GLB1L2 Beta-galactosidase-1-like protein 2 in Homo sapiens

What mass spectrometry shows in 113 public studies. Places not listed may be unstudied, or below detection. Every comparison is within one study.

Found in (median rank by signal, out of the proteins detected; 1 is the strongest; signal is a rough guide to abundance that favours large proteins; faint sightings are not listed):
QBI-293 cells [no. 1300 of 7000 (1 study)]
MKN45 cells [no. 890 of 2400 (1 study)]
COR-L24 cells [no. 2600 of 8500 (1 study)]
GP2d cells [no. 2400 of 6200 (1 study)]
Flp-In T-REx 293 cells [no. 2800 of 8300 (1 study)]
intestinal epithelial cell monolayers [no. 2300 of 5500 (1 study)]
JJN-3 cells [no. 3200 of 8400 (1 study)]
enteroids [no. 2900 of 6300 (1 study)]
OE19 cells [no. 2200 of 3200 (1 study)]
SW1463 cells [no. 3500 of 8600 (1 study)]
A673 cells [no. 3200 of 6300 (1 study)]
HCT-15 cells [no. 2900 of 5400 (1 study)]
H441 cells [no. 3600 of 7700 (2 studies, 3500 to 3600)]
DLD-1 cells [no. 3900 of 8900 (3 studies, 3300 to 4200)]
H4 cells [no. 3000 of 5100 (1 study)]
DKFZ-BT40 cells [no. 3200 of 5600 (1 study)]
KM12 cells [no. 3500 of 6700 (1 study)]
Merkel cell carcinoma xenograft tumor (Homo sapiens with Mus musculus) [no. 4500 of 11000 (1 study)]
LS1034 cells [no. 3900 of 7900 (1 study)]
colorectal cancer organoids [no. 3500 of 6300 (2 studies, 3200 to 3700)]
NCI-H929 cells [no. 4100 of 8500 (1 study)]
DKFZ-BT66 cells [no. 3500 of 5700 (1 study)]
intestinal organoid monolayers (Homo sapiens with microbial community) [no. 3700 of 6300 (1 study)]
HAP1 cells [no. 3900 of 7100 (7 studies, 3000 to 5300)]
HEK293 cells [no. 4100 of 7600 (10 studies, middle half 3600 to 4500)]
Huh7 cells [no. 4000 of 7200 (1 study)]
prostate cancer organoids [no. 4100 of 7100 (1 study)]
HT-29 cells [no. 4600 of 9100 (3 studies, 2000 to 4800)]
colon organoids [no. 4200 of 7500 (1 study)]
gastric cancer cell lines [no. 4300 of 7500 (1 study)]
ARPE-19 cells [no. 4500 of 8300 (1 study)]
SW480 cells [no. 4500 of 8200 (4 studies, 3800 to 5800)]
blastocyst [no. 3800 of 5800 (1 study)]
T-REx-293 cells [no. 4700 of 8900 (1 study)]
SW620 cells [no. 4300 of 7300 (2 studies, 4200 to 4300)]
KYSE-270 cells [no. 4500 of 8300 (1 study)]
HaCaT cells [no. 4600 of 8400 (3 studies, 4000 to 4900)]
LNCaP cells [no. 4400 of 7600 (2 studies, 4400 to 4500)]
SU.86.86 cells [no. 4600 of 7900 (1 study)]
HCT116 cells [no. 4700 of 8100 (6 studies, 1000 to 7300)]
MV4-11 cells [no. 4400 of 7000 (2 studies, 3800 to 5100)]
K562 cells [no. 4600 of 7500 (4 studies, 3500 to 5400)]
patient-derived tumoroids [no. 4300 of 6600 (1 study)]
SNU-C5 cells (Homo sapiens with Escherichia coli) [no. 5200 of 9100 (1 study)]
kidney [no. 4300 of 6400 (1 study)]
SNU-C5 cells [no. 4900 of 8000 (1 study)]
jejunal enteroids [no. 4500 of 6700 (1 study)]
Flp-In 293 cells [no. 4900 of 7700 (1 study)]
AsPC-1 cells [no. 4600 of 6700 (1 study)]
cultured cancer cells [no. 5200 of 8300 (1 study)]
HEK293T cells [no. 4900 of 7300 (8 studies, middle half 4300 to 5200)]
KM12C cells [no. 4700 of 6800 (1 study)]
transplanted colon organoids [no. 4700 of 6700 (1 study)]
NCI-H660 cells [no. 5600 of 9500 (1 study)]
BE(2)-C cells [no. 5000 of 7400 (1 study)]
LS180 cells [no. 6100 of 11000 (1 study)]
Calu-3 cells [no. 5100 of 7400 (1 study)]
HEK293 Flp-In cells [no. 5600 of 8400 (1 study)]
MCF7 cells [no. 6100 of 8900 (1 study)]
D283 Med cells [no. 6300 of 9600 (1 study)]
prostate cancer cells [no. 6400 of 9600 (1 study)]
ovarian tumor [no. 6200 of 8900 (1 study)]

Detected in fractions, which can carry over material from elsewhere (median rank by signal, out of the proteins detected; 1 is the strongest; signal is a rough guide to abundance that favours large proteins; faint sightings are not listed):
neuroblastoma xenograft, plasma membrane [no. 1300 of 4500 (1 study)]
SK-N-BE(2)-C cells, plasma membrane [no. 1400 of 4900 (1 study)]
HEK293 cells, mitochondria [no. 2000 of 7000 (2 studies, 2000 to 2100)]

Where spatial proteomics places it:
golgi apparatus (UniProt gives secreted) [Flp-In 293 cells, HEK293 cells]
Golgi apparatus, including endosome and lysosome (UniProt gives secreted) [HCC827 cells, MCF7 cells]

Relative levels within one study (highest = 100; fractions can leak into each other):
prostate cancer cell lines 100, large intestine cancer cell lines 77, bone cancer cell lines 60, pancreas cancer cell lines 52, down to liver cancer cell lines 13
HCC1937 cells 100, HCC1187 cells 71, MCF7 cells 47, HCC1569 cells 47, down to SK-BR-3 cells 17
CAL-51 cells 100, T47D cells 59, MCF7 cells 47, HCC38 cells 26, down to BT-20 cells 11
RPMI-8402 cells 100, P12-ICHIKAWA cells 70, Jurkat cells 55, MOLT-3 cells 36, down to NALM-6 cells 2
COR-L24 cells 100, KYSE-270 cells 29, SU.86.86 cells 27, TT cells 10
fractions of HEK293T cells: REEP5-positive ER membrane vesicles 100, microsomes 27, whole 14

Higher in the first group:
TM9SF2 knockdown vs non-targeting shRNA control [human H460 lung cancer cells]: 1.6x (n=3)
ILE-Deg-tFT expression vs no fusion protein [human HEK293 Flp-In T-REx cells]: quantified only in ILE-Deg-tFT (n=4)
LYSET knockout vs wild type [lysosomes purified from human HEK293T cells]: 2.9x (n=3)
day 6 vs day 0 of neuronal differentiation [H9 human embryonic stem cells differentiating into induced neurons by NGN2 induction]: 1.4x (n=2)
ATP6V1E1 knockdown vs non-targeting control [lysosomes isolated by Lyso-IP from human K562 CRISPRi cells (total lysosomal extract)]: 1.4x (n=3)
compound T (48 h) vs DMSO [human LNCaP cells]: 1.9x (n=3)
tamoxifen-resistant (TAMR) vs parental, both serum-starved and unstimulated [human MCF7 breast cancer cells]: 2.1x (n=3)
1 nM R1881 for 28 h vs DMSO [human VCaP prostate cancer cells after 2 days in hormone-deprived medium]: 1.5x (n=3)

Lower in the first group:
BRAF-inhibitor-resistant A375R vs parental A375, both DMSO-treated [BRAF-inhibitor-resistant human A375R melanoma cells selected with PLX4032 vs human A375 melanoma cells]: quantified only in A375 DMSO (n=4)
doxycycline-induced EWSR1-FLI1 knockdown vs untreated [human EW-22 Ewing sarcoma cells with doxycycline-inducible EWSR1-FLI1 shRNA]: 1.8x (n=3)
COX6B1 knockout vs wild type [human HEK293 cells]: 1.6x (n=3)
chronic heat stress 39 °C for 1 day vs 37 °C, wild type [human HEK293T cells]: 2.1x (n=3)
chronic heat stress 39 °C for 4 days vs 37 °C, wild type [human HEK293T cells]: 1.7x (n=3)
chronic heat stress 39 °C for 4 days vs 37 °C, Hsp90α knockout [human HEK293T cells]: 1.6x (n=3)
chronic heat stress 39 °C for 4 days vs 37 °C, Hsp90β knockout [human HEK293T cells]: 1.6x (n=3)
25 µM mitragynine (24 h) vs DMSO vehicle [human HT-29 colorectal adenocarcinoma cells]: 2.7x (n=5)
50 µM mitragynine (24 h) vs DMSO vehicle [human HT-29 colorectal adenocarcinoma cells]: 2.7x (n=5)
day 12 vs day 0 of neuronal differentiation [H9 human embryonic stem cells differentiating into induced neurons by NGN2 induction]: 1.5x (n=2)
apical-out suspension culture vs Matrigel culture, both in differentiation medium for 6 days [human jejunal enteroids derived from adult stem cells]: 3.6x (n=4)
squamous cell carcinoma vs adenocarcinoma [early-stage non-small cell lung cancer tumours]: 2.1x (n=32)
long-term estrogen-deprived (LTED) vs parental, both serum-starved and unstimulated [human MCF7 breast cancer cells]: 3.3x (n=3)
day 3 vs day 0 of neuronal induction, 2D culture [human ReNcell neural stem cells differentiated into neurons]: 2x (n=2)
day 8 vs day 0 of neuronal induction, 2D culture [human ReNcell neural stem cells differentiated into neurons]: 2.8x (n=2)
day 18 vs day 0 of neuronal induction, 2D culture [human ReNcell neural stem cells differentiated into neurons]: 1.6x (n=2)
day 3 vs day 0 of neuronal induction, 3D culture [human ReNcell neural stem cells differentiated into neurons]: 2.4x (n=2); this study has 2 more such comparisons
500 nM decitabine vs untreated [human SKOV3-IP1 ovarian cancer cells]: quantified only in control (n=3)
SW620 vs SW480 cells [human SW620 colorectal adenocarcinoma cells vs human SW480 colorectal adenocarcinoma cells]: 1.4x (n=3)

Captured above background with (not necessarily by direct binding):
SLC6A8 wild-type pull-down vs GFP alone [Strep-Tactin pull-downs from human HEK293 Jump-In cells expressing Strep-HA tagged bait]: quantified only in SLC6A8 WT (n=2)
TMEM192-3xHA vs TMEM192-2xFLAG IP, in parental cells [lysosome immunoprecipitations from human 293T cells expressing tagged TMEM192]: quantified only in PAR HA LysoIP (n=4)
TMEM192-3xHA vs TMEM192-2xFLAG IP, in TECPR2 mutant cells [lysosome immunoprecipitations from human 293T cells expressing tagged TMEM192]: 6x (n=4)
Cav-1 pull-down vs IgG isotype control pull-down [anti-Cav-1 pull-downs from human XG-21 myeloma cells vs anti-IgG isotype control pull-downs from human XG-21 myeloma cells]: quantified only in Cav-1 IP (n=5)

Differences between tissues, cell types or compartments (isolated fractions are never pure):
late vs early endosomes, infected without amphotericin B [Homo sapiens A549 cells]: 1.6x lower (n=3)
FOXJ1-positive vs FOXJ1-negative epithelium [laser-microdissected epithelial cells from human fallopian tube lesions and high-grade serous carcinoma]: 2.3x higher (n=25)
HCT116 vs HCT15 cells, both with BSA vehicle [Homo sapiens]: 1.6x lower (n=6)
nuclear fraction vs cytoplasmic fraction [Homo sapiens HEK293F cells]: 4.4x higher (n=4)